Vancomycin and intestinal bile acids in female mice

Female mice treated with vancomycin were compared with untreated female mice. Vancomycin is a glycopeptide antibiotic that acts on Gram-positive bacteria, which include many of the bile-acid-transforming members of the gut microbiota. The question is how removing these bacteria changes the bile acid pool in cecal contents.

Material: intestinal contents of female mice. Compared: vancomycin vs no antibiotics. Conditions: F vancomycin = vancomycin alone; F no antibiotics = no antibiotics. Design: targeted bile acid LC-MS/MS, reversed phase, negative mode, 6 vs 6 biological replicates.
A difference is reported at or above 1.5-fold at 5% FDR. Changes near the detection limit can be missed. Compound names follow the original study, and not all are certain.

Of 26 compounds compared, none was higher and 10 lower in “F vancomycin” than in “F no antibiotics”.

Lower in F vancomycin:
{"name": "Deoxycholic acid", "fold": "8500-fold", "replicates_agreeing": "6/6"}
{"name": "Taurodeoxycholic acid", "fold": "3000-fold", "replicates_agreeing": "6/6"}
{"name": "Ursodeoxycholic acid", "fold": "1300-fold", "replicates_agreeing": "6/6"}
{"name": "Glycodeoxycholic acid", "fold": "270-fold", "replicates_agreeing": "2/2"}
{"name": "Hyodeoxycholic acid", "fold": "260-fold", "replicates_agreeing": "6/6"}
{"name": "alpha-Muricholic acid", "fold": "230-fold", "replicates_agreeing": "6/6"}
{"name": "beta-Muricholic acid", "fold": "210-fold", "replicates_agreeing": "6/6"}
{"name": "Hyocholic acid", "fold": "130-fold", "replicates_agreeing": "6/6"}
{"name": "Omega-muricholic acid", "fold": "120-fold", "replicates_agreeing": "6/6"}
{"name": "Taurolithocholic acid", "fold": "8.3-fold", "replicates_agreeing": "6/6"}

All the listed changes are decreases. They involve secondary bile acids such as deoxycholic, taurodeoxycholic, glycodeoxycholic, ursodeoxycholic and hyodeoxycholic acid, and unconjugated muricholic acids that depend on bacterial deconjugation.